## PA14_72640 Putative ABC transporter, periplasmic binding protein, Pseudomonas aeruginosa

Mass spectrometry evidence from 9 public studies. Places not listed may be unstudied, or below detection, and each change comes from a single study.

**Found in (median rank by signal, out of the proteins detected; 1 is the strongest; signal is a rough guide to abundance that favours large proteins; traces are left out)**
* pellicle biofilm: #59 of 1800 (1 study)
* cultured cells: #280 of 2500 (8 studies, middle half 220 to 470)

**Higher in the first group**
* Pseudomonas aeruginosa PA14 liquid cultures | 6 h vs 1 h of growth | 2.9× (n=4)

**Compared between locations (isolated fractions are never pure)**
* Pseudomonas aeruginosa UCBPP-PA14 cells grown in minimal medium | polyphosphate granule-enriched pellet vs whole cell lysate | quantified only in Whole lysate (n=2)